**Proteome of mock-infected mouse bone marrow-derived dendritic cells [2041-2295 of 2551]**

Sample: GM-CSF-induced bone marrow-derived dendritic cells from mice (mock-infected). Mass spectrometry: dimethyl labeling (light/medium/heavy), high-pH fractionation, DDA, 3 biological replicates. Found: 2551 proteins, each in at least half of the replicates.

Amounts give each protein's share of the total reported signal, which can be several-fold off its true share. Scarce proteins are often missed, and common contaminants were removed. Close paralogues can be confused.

2041. Commd2, COMM domain-containing protein 2  9.2 ppm
2042. Arrb2, Beta-arrestin-2  9.1 ppm
2043. Dnajc1, DnaJ homolog subfamily C member 1  9.1 ppm
2044. Rnf114, E3 ubiquitin-protein ligase RNF114  9 ppm
2045. Seh1l, Nucleoporin SEH1  9 ppm
2046. Tapbpl, Tapasin-related protein  9 ppm
2047. Tecpr1, Tectonin beta-propeller repeat-containing protein 1  9 ppm
2048. Tmem135, Transmembrane protein 135  9 ppm
2049. Ikbkg, NF-kappa-B essential modulator  9 ppm
2050. Prps2, Ribose-phosphate pyrophosphokinase 2  8.9 ppm
2051. Mtor, Serine/threonine-protein kinase mTOR  8.9 ppm, seen in 2 of 3
2052. Nudt21, Cleavage and polyadenylation specificity factor subunit 5  8.9 ppm, seen in 2 of 3
2053. Eny2, Transcription and mRNA export factor ENY2  8.9 ppm
2054. Mrpl19, Large ribosomal subunit protein bL19m  8.9 ppm
2055. Trim25, E3 ubiquitin/ISG15 ligase TRIM25  8.8 ppm
2056. Tbk1, Serine/threonine-protein kinase TBK1  8.8 ppm
2057. Ufc1, Ubiquitin-fold modifier-conjugating enzyme 1  8.8 ppm
2058. Mrps5, Small ribosomal subunit protein uS5m  8.8 ppm, seen in 2 of 3
2059. Alcam, CD166 antigen  8.8 ppm
2060. Lamtor4, Ragulator complex protein LAMTOR4  8.8 ppm
2061. Naa25, N-alpha-acetyltransferase 25, NatB auxiliary subunit  8.7 ppm, seen in 2 of 3
2062. Smarcd2, SWI/SNF-related matrix-associated actin-dependent regulator of chromatin subfamily D member 2  8.7 ppm
2063. Stat2, Signal transducer and activator of transcription 2  8.7 ppm
2064. Slc25a22/Slc25a18, Mitochondrial glutamate carrier 1  8.7 ppm
2065. Vps26b, Vacuolar protein sorting-associated protein 26B  8.7 ppm
2066. Card9, Caspase recruitment domain-containing protein 9  8.7 ppm
2067. Plin3, Perilipin-3  8.6 ppm
2068. Mgat1, Alpha-1,3-mannosyl-glycoprotein 2-beta-N-acetylglucosaminyltransferase  8.6 ppm
2069. Ppie, Peptidyl-prolyl cis-trans isomerase E  8.6 ppm
2070. Ddx42, ATP-dependent RNA helicase DDX42  8.6 ppm
2071. Usp39, Ubiquitin carboxyl-terminal hydrolase 39  8.6 ppm
2072. Nup155, Nuclear pore complex protein Nup155  8.6 ppm
2073. Dennd4c, DENN domain-containing protein 4C  8.6 ppm
2074. Snrpe, Small nuclear ribonucleoprotein E  8.5 ppm
2075. Pin4, Peptidyl-prolyl cis-trans isomerase NIMA-interacting 4  8.5 ppm
2076. Sh3gl1, Endophilin-A2  8.5 ppm
2077. Ppp6r3, Serine/threonine-protein phosphatase 6 regulatory subunit 3  8.5 ppm
2078. Mrpl22, Large ribosomal subunit protein uL22m  8.5 ppm
2079. Ctcf, Transcriptional repressor CTCF  8.5 ppm
2080. Camk1, Calcium/calmodulin-dependent protein kinase type 1  8.4 ppm
2081. Ptpn11, Tyrosine-protein phosphatase non-receptor type 11  8.4 ppm
2082. Arrb1, Beta-arrestin-1  8.4 ppm
2083. Luc7l, Putative RNA-binding protein Luc7-like 1  8.4 ppm
2084. Pex19, Peroxisomal biogenesis factor 19  8.4 ppm, seen in 2 of 3
2085. Adcy7, Adenylate cyclase type 7  8.4 ppm
2086. Cuta, Protein CutA  8.3 ppm
2087. Chmp3, Charged multivesicular body protein 3  8.3 ppm, seen in 2 of 3
2088. Pik3r1, Phosphatidylinositol 3-kinase regulatory subunit alpha  8.3 ppm
2089. Srpra, Signal recognition particle receptor subunit alpha  8.3 ppm, seen in 2 of 3
2090. Otulinl, Inactive ubiquitin thioesterase OTULINL  8.3 ppm
2091. Tcea1, Transcription elongation factor A protein 1  8.3 ppm
2092. Thyn1, Thymocyte nuclear protein 1  8.3 ppm
2093. Scly, Selenocysteine lyase  8.3 ppm
2094. Irak4, Interleukin-1 receptor-associated kinase 4  8.3 ppm
2095. Taco1, Translational activator of cytochrome c oxidase 1  8.2 ppm
2096. Lsm8, U6 snRNA-associated Sm-like protein LSm8  8.2 ppm
2097. Smc2, Structural maintenance of chromosomes protein 2  8.2 ppm
2098. Ppm1a, Protein phosphatase 1A  8.2 ppm
2099. Pnn, Pinin  8.2 ppm
2100. Nek7, Serine/threonine-protein kinase Nek7  8.2 ppm
2101. Polr2a, DNA-directed RNA polymerase II subunit RPB1  8.1 ppm
2102. Rock2, Rho-associated protein kinase 2  8.1 ppm
2103. Mrps9, Small ribosomal subunit protein uS9m  8.1 ppm
2104. Mndal, Myeloid cell nuclear differentiation antigen-like protein  8.1 ppm
2105. Pacs1, Phosphofurin acidic cluster sorting protein 1  8.1 ppm
2106. Stub1, E3 ubiquitin-protein ligase CHIP  8.1 ppm, seen in 2 of 3
2107. Ncbp1, Nuclear cap-binding protein subunit 1  8 ppm
2108. Cops7a, COP9 signalosome complex subunit 7a  8 ppm
2109. Ipo7, Importin-7  8 ppm
2110. Bphl, Serine hydrolase BPHL  8 ppm
2111. Ssrp1, FACT complex subunit SSRP1  7.9 ppm
2112. Vps53, Vacuolar protein sorting-associated protein 53 homolog  7.9 ppm
2113. Mrps25, Small ribosomal subunit protein mS25  7.9 ppm
2114. Ociad1, OCIA domain-containing protein 1  7.9 ppm
2115. Csnk2b, Casein kinase II subunit beta  7.8 ppm
2116. Tmem165, Putative divalent cation/proton antiporter TMEM165  7.8 ppm, seen in 2 of 3
2117. Oxsr1, Serine/threonine-protein kinase OSR1  7.8 ppm
2118. Ripk3, Receptor-interacting serine/threonine-protein kinase 3  7.8 ppm
2119. Srsf9, Serine/arginine-rich splicing factor 9  7.8 ppm
2120. Twf1, Twinfilin-1  7.8 ppm
2121. Cmas, N-acylneuraminate cytidylyltransferase  7.7 ppm, seen in 2 of 3
2122. Rheb, GTP-binding protein Rheb  7.7 ppm
2123. Cdv3, Protein CDV3  7.7 ppm, seen in 2 of 3
2124. Commd6, COMM domain-containing protein 6  7.7 ppm, seen in 2 of 3
2125. Specc1, Cytospin-B  7.7 ppm
2126. Dck, Deoxycytidine kinase  7.7 ppm
2127. Malt1, Mucosa-associated lymphoid tissue lymphoma translocation protein 1 homolog  7.6 ppm
2128. Dynll2, Dynein light chain 2, cytoplasmic  7.6 ppm, seen in 2 of 3
2129. Eif3k, Eukaryotic translation initiation factor 3 subunit K  7.6 ppm
2130. Mtx2, Metaxin-2  7.6 ppm, seen in 2 of 3
2131. Dkc1, H/ACA ribonucleoprotein complex subunit DKC1  7.6 ppm
2132. Mrpl11, Large ribosomal subunit protein uL11m  7.6 ppm
2133. Fuca1, Tissue alpha-L-fucosidase  7.6 ppm
2134. Os9, Protein OS-9  7.6 ppm
2135. Cyth4, Cytohesin-4  7.6 ppm
2136. Il36g, Interleukin-36 gamma  7.6 ppm, seen in 2 of 3
2137. Pbrm1, Protein polybromo-1  7.6 ppm
2138. Pfas, Phosphoribosylformylglycinamidine synthase  7.5 ppm
2139. Il1rn, Interleukin-1 receptor antagonist protein  7.5 ppm
2140. Rabep1, Rab GTPase-binding effector protein 1  7.5 ppm
2141. Dock11, Dedicator of cytokinesis protein 11  7.5 ppm
2142. Casp7, Caspase-7  7.4 ppm
2143. Rasa4, Ras GTPase-activating protein 4  7.4 ppm
2144. Eif3j1/Eif3j2, Eukaryotic translation initiation factor 3 subunit J-A  7.3 ppm
2145. Cpox, Oxygen-dependent coproporphyrinogen-III oxidase, mitochondrial  7.3 ppm
2146. Gdap2, Ganglioside-induced differentiation-associated protein 2  7.3 ppm
2147. Kynu, Kynureninase  7.3 ppm
2148. Ppig, Peptidyl-prolyl cis-trans isomerase G  7.3 ppm, seen in 2 of 3
2149. Kif1c, Kinesin-like protein KIF1C  7.3 ppm, seen in 2 of 3
2150. Znrf2, E3 ubiquitin-protein ligase ZNRF2  7.3 ppm, seen in 2 of 3
2151. Trabd, TraB domain-containing protein  7.2 ppm, seen in 2 of 3
2152. Prpf6, Pre-mRNA-processing factor 6  7.2 ppm
2153. Isg15, Ubiquitin-like protein ISG15  7.2 ppm
2154. Pabpn1, Polyadenylate-binding protein 2  7.1 ppm, seen in 2 of 3
2155. Arhgef2, Rho guanine nucleotide exchange factor 2  7.1 ppm, seen in 2 of 3
2156. Dcxr, L-xylulose reductase  7.1 ppm
2157. Atrx, Transcriptional regulator ATRX  7.1 ppm
2158. Pirb, Paired immunoglobulin-like receptor B  7.1 ppm, seen in 2 of 3
2159. Polr2e, DNA-directed RNA polymerases I, II, and III subunit RPABC1  7.1 ppm
2160. Tpcn2, Two pore channel protein 2  7 ppm
2161. Gss, Glutathione synthetase  7 ppm
2162. Pole3, DNA polymerase epsilon subunit 3  7 ppm
2163. Nfkb1, Nuclear factor NF-kappa-B p105 subunit  7 ppm, seen in 2 of 3
2164. Prpf4, U4/U6 small nuclear ribonucleoprotein Prp4  7 ppm
2165. Bag6, Large proline-rich protein BAG6  7 ppm
2166. Bckdha, 2-oxoisovalerate dehydrogenase subunit alpha, mitochondrial  7 ppm, seen in 2 of 3
2167. Agk, Acylglycerol kinase, mitochondrial  6.9 ppm
2168. Golga5, Golgin subfamily A member 5  6.9 ppm
2169. Rsad2, S-adenosylmethionine-dependent nucleotide dehydratase RSAD2  6.9 ppm
2170. Parp1, Poly [ADP-ribose] polymerase 1  6.9 ppm
2171. Echdc1, Ethylmalonyl-CoA decarboxylase  6.9 ppm
2172. Rnasel, 2-5A-dependent ribonuclease  6.9 ppm
2173. C3ar1, C3a anaphylatoxin chemotactic receptor  6.9 ppm
2174. Slc25a20, Mitochondrial carnitine/acylcarnitine carrier protein  6.9 ppm
2175. Mpi, Mannose-6-phosphate isomerase  6.9 ppm
2176. Cert1, Ceramide transfer protein  6.8 ppm
2177. Drg1, Developmentally-regulated GTP-binding protein 1  6.8 ppm
2178. Cbl, E3 ubiquitin-protein ligase CBL  6.8 ppm
2179. Yy1/Yy2, Transcriptional repressor protein YY1  6.8 ppm, seen in 2 of 3
2180. Snx4, Sorting nexin-4  6.8 ppm
2181. Nrp2, Neuropilin-2  6.8 ppm
2182. Gosr2, Golgi SNAP receptor complex member 2  6.7 ppm
2183. Atp6ap1, V-type proton ATPase subunit S1  6.7 ppm, seen in 2 of 3
2184. Mpst, 3-mercaptopyruvate sulfurtransferase  6.7 ppm
2185. Apip, Methylthioribulose-1-phosphate dehydratase  6.6 ppm, seen in 2 of 3
2186. Spg21, Maspardin  6.6 ppm
2187. Pxn, Paxillin  6.6 ppm
2188. Ptp4a2/Ptp4a1, Protein tyrosine phosphatase type IVA 2  6.6 ppm
2189. Memo1, Protein MEMO1  6.5 ppm, seen in 2 of 3
2190. Asap1, Arf-GAP with SH3 domain, ANK repeat and PH domain-containing protein 1  6.4 ppm, seen in 2 of 3
2191. Arglu1, Arginine and glutamate-rich protein 1  6.4 ppm
2192. Uba6, Ubiquitin-like modifier-activating enzyme 6  6.4 ppm
2193. Eps15, Epidermal growth factor receptor substrate 15  6.4 ppm
2194. Mrpl39, Large ribosomal subunit protein mL39  6.4 ppm
2195. Mocs1, Molybdenum cofactor biosynthesis protein 1  6.3 ppm
2196. Cux1, Protein CASP  6.3 ppm
2197. Padi4, Protein-arginine deiminase type-4  6.3 ppm
2198. Man1b1, Endoplasmic reticulum mannosyl-oligosaccharide 1,2-alpha-mannosidase  6.3 ppm
2199. Acy1, Aminoacylase-1  6.3 ppm
2200. Ctnnbl1, Beta-catenin-like protein 1  6.3 ppm
2201. Dhfr, Dihydrofolate reductase  6.3 ppm
2202. Rab3gap2, Rab3 GTPase-activating protein non-catalytic subunit  6.2 ppm, seen in 2 of 3
2203. Thumpd1, THUMP domain-containing protein 1  6.2 ppm
2204. Gbp5, Guanylate-binding protein 5  6.2 ppm
2205. Pds5b, Sister chromatid cohesion protein PDS5 homolog B  6.2 ppm
2206. Wdfy2, WD repeat and FYVE domain-containing protein 2  6.2 ppm
2207. Eml4, Echinoderm microtubule-associated protein-like 4  6.1 ppm
2208. Hmgcs1, Hydroxymethylglutaryl-CoA synthase, cytoplasmic  6.1 ppm
2209. Arf4, ADP-ribosylation factor 4  6.1 ppm, seen in 2 of 3
2210. Cog4, Conserved oligomeric Golgi complex subunit 4  6.1 ppm
2211. Dnajb1, DnaJ homolog subfamily B member 1  6.1 ppm
2212. Nudt5, ADP-sugar pyrophosphatase  6.1 ppm
2213. Col1a2, Collagen alpha-2(I) chain  6.1 ppm, seen in 2 of 3
2214. Tnfaip2, Tumor necrosis factor alpha-induced protein 2  6.1 ppm, seen in 2 of 3
2215. Mri1, Methylthioribose-1-phosphate isomerase  6.1 ppm
2216. Actl6a, Actin-like protein 6A  6.1 ppm
2217. Abracl, Costars family protein ABRACL  6.1 ppm, seen in 2 of 3
2218. Rras2, Ras-related protein R-Ras2  6 ppm
2219. Rab3gap1, Rab3 GTPase-activating protein catalytic subunit  6 ppm
2220. Cep250, Centrosome-associated protein CEP250  5.9 ppm, seen in 2 of 3
2221. Gcsh, Glycine cleavage system H protein, mitochondrial  5.9 ppm
2222. Ilvbl, 2-hydroxyacyl-CoA lyase 2  5.9 ppm
2223. Vps50, Syndetin  5.9 ppm
2224. Snx8, Sorting nexin-8  5.9 ppm
2225. Mcm4, DNA replication licensing factor MCM4  5.9 ppm
2226. Plekhf1, Pleckstrin homology domain-containing family F member 1  5.8 ppm, seen in 2 of 3
2227. Rnmt, mRNA cap guanine-N(7) methyltransferase  5.8 ppm, seen in 2 of 3
2228. Srgap2, SLIT-ROBO Rho GTPase-activating protein 2  5.8 ppm, seen in 2 of 3
2229. Gbe1, 1,4-alpha-glucan-branching enzyme  5.8 ppm
2230. Pik3r4, Phosphoinositide 3-kinase regulatory subunit 4  5.8 ppm
2231. Arfgef1, Brefeldin A-inhibited guanine nucleotide-exchange protein 1  5.8 ppm
2232. Mob2, MOB kinase activator 2  5.8 ppm
2233. Strn3, Striatin-3  5.7 ppm, seen in 2 of 3
2234. C1qbp, Complement component 1 Q subcomponent-binding protein, mitochondrial  5.7 ppm
2235. Ppp6r1, Serine/threonine-protein phosphatase 6 regulatory subunit 1  5.7 ppm
2236. Pip4k2b, Phosphatidylinositol 5-phosphate 4-kinase type-2 beta  5.7 ppm
2237. Trmt112, Multifunctional methyltransferase subunit TRM112-like protein  5.7 ppm
2238. Eif3g, Eukaryotic translation initiation factor 3 subunit G  5.7 ppm
2239. Dpp4, Dipeptidyl peptidase 4  5.7 ppm
2240. Itpr2, Inositol 1,4,5-trisphosphate-gated calcium channel ITPR2  5.7 ppm
2241. Ubtf, Nucleolar transcription factor 1  5.7 ppm
2242. Gtpbp1, GTP-binding protein 1  5.6 ppm
2243. Bclaf1, Bcl-2-associated transcription factor 1  5.6 ppm, seen in 2 of 3
2244. Sp100/Csprs, Nuclear autoantigen Sp-100  5.6 ppm, seen in 2 of 3
2245. Ermp1, Endoplasmic reticulum metallopeptidase 1  5.6 ppm
2246. Irf5, Interferon regulatory factor 5  5.5 ppm
2247. Stk38, Serine/threonine-protein kinase 38  5.5 ppm, seen in 2 of 3
2248. Mrrf, Ribosome-recycling factor, mitochondrial  5.5 ppm
2249. Sltm, SAFB-like transcription modulator  5.5 ppm
2250. Akr7a2, Aflatoxin B1 aldehyde reductase member 2  5.5 ppm
2251. Cdc42bpb, Serine/threonine-protein kinase MRCK beta  5.5 ppm, seen in 2 of 3
2252. Elovl1, Very long chain fatty acid elongase 1  5.5 ppm, seen in 2 of 3
2253. Siglec5, Sialic acid-binding Ig-like lectin 5  5.5 ppm
2254. Rwdd1, RWD domain-containing protein 1  5.5 ppm
2255. Trnt1, CCA tRNA nucleotidyltransferase 1, mitochondrial  5.5 ppm, seen in 2 of 3
2256. Lima1, LIM domain and actin-binding protein 1  5.5 ppm
2257. Auh, Methylglutaconyl-CoA hydratase, mitochondrial  5.4 ppm
2258. Kyat3, Kynurenine--oxoglutarate transaminase 3  5.4 ppm
2259. Mrpl38, Large ribosomal subunit protein mL38  5.4 ppm
2260. Ptcd3, Small ribosomal subunit protein mS39  5.4 ppm
2261. Mrps35, Small ribosomal subunit protein mS35  5.4 ppm, seen in 2 of 3
2262. Camk2g/Camk2b, Calcium/calmodulin-dependent protein kinase type II subunit gamma  5.3 ppm, seen in 2 of 3
2263. Nup58, Nucleoporin p58/p45  5.3 ppm, seen in 2 of 3
2264. Bcl2l1, Bcl-2-like protein 1  5.3 ppm
2265. Acss1, Acetyl-coenzyme A synthetase 2-like, mitochondrial  5.3 ppm
2266. Cst3, Cystatin-C  5.3 ppm
2267. Fig4, Polyphosphoinositide phosphatase  5.3 ppm
2268. Psme3ip1, PSME3-interacting protein  5.3 ppm, seen in 2 of 3
2269. Dlgap4, Disks large-associated protein 4  5.3 ppm
2270. Emc10, ER membrane protein complex subunit 10  5.3 ppm, seen in 2 of 3
2271. Rdh14, Retinol dehydrogenase 14  5.3 ppm
2272. Rab11fip5, Rab11 family-interacting protein 5  5.2 ppm, seen in 2 of 3
2273. Crkl, Crk-like protein  5.2 ppm
2274. Chordc1, Cysteine and histidine-rich domain-containing protein 1  5.2 ppm
2275. Odr4, Protein odr-4 homolog  5.2 ppm
2276. Tor4a, Torsin-4A  5.2 ppm
2277. Mrpl37, Large ribosomal subunit protein mL37  5.2 ppm
2278. Tfeb, Transcription factor EB  5.2 ppm, seen in 2 of 3
2279. Dhx30, ATP-dependent RNA helicase DHX30  5.2 ppm, seen in 2 of 3
2280. Ubl4a, Ubiquitin-like protein 4A  5.1 ppm
2281. Vps18, Vacuolar protein sorting-associated protein 18 homolog  5.1 ppm
2282. Fech, Ferrochelatase, mitochondrial  5.1 ppm
2283. Mrpl47, Large ribosomal subunit protein uL29m  5.1 ppm, seen in 2 of 3
2284. Ppp1r9b, Neurabin-2  5.1 ppm
2285. Copg2, Coatomer subunit gamma-2  5.1 ppm, seen in 2 of 3
2286. Rab3il1, Guanine nucleotide exchange factor for Rab-3A  5.1 ppm
2287. Eif2s3y, Eukaryotic translation initiation factor 2 subunit 3, Y-linked  5.1 ppm, seen in 2 of 3
2288. Mtmr6, Phosphatidylinositol-3,5-bisphosphate 3-phosphatase MTMR6  5 ppm
2289. Pdp1, [Pyruvate dehydrogenase [acetyl-transferring]]-phosphatase 1, mitochondrial  5 ppm, seen in 2 of 3
2290. Aldh1a2, Retinal dehydrogenase 2  5 ppm
2291. Prmt1, Protein arginine N-methyltransferase 1  4.9 ppm
2292. Tsg101, Tumor susceptibility gene 101 protein  4.9 ppm
2293. Ddi2, Protein DDI1 homolog 2  4.9 ppm
2294. Kpna3, Importin subunit alpha-4  4.9 ppm, seen in 2 of 3
2295. Tmem120a, Transmembrane protein 120A  4.9 ppm